# SPHKAP – A-kinase anchor protein SPHKAP, Homo sapiens

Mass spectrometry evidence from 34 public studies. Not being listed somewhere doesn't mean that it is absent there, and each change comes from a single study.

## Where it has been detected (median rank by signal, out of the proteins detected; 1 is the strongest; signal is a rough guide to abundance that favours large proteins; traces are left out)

* dentate gyrus | rank 1100 of 4900 (1 study)
* BJ-5ta cells | rank 1300 of 6400 (1 study)
* heart left ventricle | rank 1200 of 5500 (3 studies, 820 to 1500)
* interventricular septum | rank 1500 of 5400 (1 study)
* cardiac organoids | rank 1400 of 5200 (2 studies, 1100 to 1800)
* right atrium | rank 1500 of 5200 (2 studies, 660 to 2200)
* iPSC-derived cardioids | rank 1400 of 4600 (1 study)
* CA1 region of hippocampus | rank 1800 of 5300 (1 study)
* iPSC-derived cardiomyocytes | rank 2300 of 6000 (3 studies, 2300 to 3500)
* hippocampus | rank 2000 of 4200 (3 studies, 1800 to 2600)
* left ventricle | rank 2200 of 5000 (5 studies, 1700 to 2600)
* left atrium | rank 2300 of 5300 (1 study)
* right ventricle myocardium | rank 1700 of 2600 (1 study)
* hippocampal graft (Homo sapiens with Mus musculus) | rank 3100 of 7600 (1 study)
* right atrial appendage | rank 2200 of 3900 (1 study)
* myocardium | rank 2800 of 6000 (1 study)
* cerebellum | rank 2200 of 3300 (1 study)
* cortical organoids | rank 3900 of 6100 (1 study)
* prefrontal cortex | rank 4800 of 8500 (1 study)
* white matter | rank 4600 of 6900 (1 study)

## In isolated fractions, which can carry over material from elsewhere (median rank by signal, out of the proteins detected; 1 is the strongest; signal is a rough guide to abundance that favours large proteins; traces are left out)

* retina, lysis buffer extract | rank 680 of 4400 (1 study)

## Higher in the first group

* cortical organoids (IDMA medium) vs undifferentiated iPSCs, in 10-week cortical organoids differentiated from human induced pluripotent stem cells vs human induced pluripotent stem cells (UCLiOO017-A-1 line): quantified only in IDMA organoid (n=3)
* induced hepatocytes vs iPSCs, both control, in induced hepatocytes differentiated from human iPSCs in culture vs human induced pluripotent stem cells: quantified only in iHep control (n=5)
* Ngn2-induced neurons (18 days) vs hiPSCs, in human hiPSC-derived Ngn2-induced neurons vs human hiPSCs: quantified only in iN neurons (n=2)
* day 60 vs day 5 of maturation, wild type, in human iPSC-derived cardiomyocytes: 7x (n=3)
* day 60 vs day 5 of maturation, cTnC D65A mutant, in human iPSC-derived cardiomyocytes: 13x (n=3)

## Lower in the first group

* iPSC 201B7 vs parental dermal fibroblasts, in human induced pluripotent stem cells 201B7 vs human dermal fibroblasts HDF1388 in culture: quantified only in Fibroblasts (n=3)

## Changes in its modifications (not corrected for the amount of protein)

* S1076 phosphorylation (Q2M3C7): advanced heart failure vs non-failing control, in left ventricle myocardium of adult humans: 1.8x lower (n=8)
* S1082 phosphorylation (Q2M3C7): advanced heart failure vs non-failing control, in left ventricle myocardium of adult humans: 2.1x lower (n=8)
* S1121 phosphorylation (Q2M3C7): advanced heart failure vs non-failing control, in left ventricle myocardium of adult humans: 2x lower (n=8)
* S1375 phosphorylation (Q2M3C7): advanced heart failure vs non-failing control, in left ventricle myocardium of adult humans: 2.7x lower (n=8)
* S815 phosphorylation (Q2M3C7): advanced heart failure vs non-failing control, in left ventricle myocardium of adult humans: 1.9x lower (n=8)
* T650 phosphorylation (Q2M3C7): DYRK1A(WT)-SFB overexpression vs parental, in human RPE-1 retinal pigment epithelial cells: 2x higher (n=4)
* T650 phosphorylation (Q2M3C7): kinase-dead DYRK1A(K188R)-SFB vs wild-type DYRK1A-SFB overexpression, in human RPE-1 retinal pigment epithelial cells: 1.8x lower (n=4)